## RPB2 (DNA-directed RNA polymerase II subunit RPB2), Saccharomyces cerevisiae

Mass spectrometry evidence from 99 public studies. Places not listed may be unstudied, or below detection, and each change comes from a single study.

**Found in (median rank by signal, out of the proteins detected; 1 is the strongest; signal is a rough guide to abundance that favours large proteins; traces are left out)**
- cultured cells: rank 510 of 3000 (85 studies, middle half 390 to 780)
- meiotic cells: rank 950 of 2600 (1 study)
- colonies: rank 990 of 2500 (1 study)

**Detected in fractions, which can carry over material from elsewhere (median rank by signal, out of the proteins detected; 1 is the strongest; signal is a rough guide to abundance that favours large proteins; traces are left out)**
- cultured cells, chromatin: rank 68 of 4300 (2 studies, 45 to 90)
- cultured cells, nucleus: rank 270 of 3400 (2 studies, 45 to 490)
- cultured cells, ribosomes: rank 210 of 1900 (1 study)
- cultured cells, carbonate-washed membranes: rank 390 of 2900 (1 study)
- cultured cells, vacuolar membrane: rank 420 of 2600 (1 study)
- cultured cells, soluble fraction: rank 460 of 2700 (3 studies, 420 to 660)
- cultured cells, crude membranes: rank 550 of 3500 (1 study)
- cultured cells, ER membranes, Rtn1 immunoisolation: rank 450 of 2300 (1 study)
- cultured cells, ER membranes, Elo3 immunoisolation: rank 470 of 2100 (1 study)
- cultured cells, insoluble fraction: rank 600 of 3000 (2 studies, 580 to 620)
- cultured cells, cytosol: rank 630 of 2600 (1 study)
- cultured cells, 78,000 g pellet: rank 720 of 2800 (1 study)
- cultured cells, 1,000 g pellet: rank 920 of 3900 (1 study)
- cultured cells, mitochondria: rank 840 of 3000 (1 study)
- cultured cells, 24,000 g pellet: rank 1000 of 3400 (1 study)
- cultured cells, 3,000 g pellet: rank 1100 of 3900 (1 study)

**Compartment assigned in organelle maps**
- nucleus: yeast cells

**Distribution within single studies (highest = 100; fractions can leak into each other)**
- fractions of cultured cells: whole 100, carbonate-washed membranes 76, crude membranes 54, ER membranes, Rtn1 immunoisolation 52
- fractions of cultured cells: 100 kDa filter retentate 100
- fractions of cultured cells: cytosol 100, 1,000 g pellet 94, 3,000 g pellet 77, 78,000 g pellet 63, down to 12,000 g pellet 43

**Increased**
- Hsf1 depletion with Msn2/Msn4 deletion vs wild type, at 37 °C for 60 min [Saccharomyces cerevisiae cells]: 1.6-fold (n=3)

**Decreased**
- Zeocin vs untreated, in wild-type cells [chromatin fraction of alpha-factor G1-arrested Saccharomyces cerevisiae cells]: 1.8-fold (n=3)

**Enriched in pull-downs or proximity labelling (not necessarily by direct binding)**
- GFP-Psf2 pull-down vs untagged control, S phase [anti-GFP pull-downs from Saccharomyces cerevisiae cells]: 4.8-fold (n=3)
- GFP-Psf2 pull-down vs untagged control, hydroxyurea-arrested S phase [anti-GFP pull-downs from Saccharomyces cerevisiae cells]: 2.5-fold (n=3)
- Mcm4-GFP pull-down vs untagged control, both untreated [GFP-trap pull-downs from Saccharomyces cerevisiae W303 cells]: 3.6-fold (n=4)
- V5-Pdr3 pull-down vs untagged control, both under import stress [anti-V5 pull-downs of V5-Pdr3 from W303 yeast cells vs anti-V5 pull-downs from W303 yeast cells (no V5 tag control)]: 3.2-fold (n=2)
- EWS::FLI1-expressing cells vs empty plasmid cells, anti-EWSR1 pull-down [anti-EWSR1 immunoprecipitates from Saccharomyces cerevisiae cells]: 3.5-fold (n=3)

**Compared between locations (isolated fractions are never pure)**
- pellet vs supernatant fraction, unstressed [high-speed sedimentation fractions of cross-linked lysate of Saccharomyces cerevisiae cells expressing Myc-tagged Tpk3]: 1.6-fold lower (n=3)

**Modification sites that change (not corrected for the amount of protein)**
- S156 phosphorylation (P08518): 8 days of starvation vs exponential growth, both untreated [Saccharomyces cerevisiae cells grown in SD medium]: quantified only in day 8 untreated (n=3)
- T916 phosphorylation (P08518): heat shock vs exponential growth, both untreated [Saccharomyces cerevisiae cells grown in SD medium]: quantified only in heat shock untreated (n=3)